Large ribosomal subunit protein eL22 (LOC101258008) in Solanum lycopersicum

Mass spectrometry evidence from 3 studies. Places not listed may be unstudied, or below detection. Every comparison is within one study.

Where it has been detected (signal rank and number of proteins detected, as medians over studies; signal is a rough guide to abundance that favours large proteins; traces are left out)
  leaf [no. 610 of 2100 (1 study)]
  stamen [no. 720 of 2100 (1 study)]

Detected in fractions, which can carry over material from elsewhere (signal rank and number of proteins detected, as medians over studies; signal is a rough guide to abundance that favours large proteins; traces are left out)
  phloem exudate [no. 380 of 1900 (1 study)]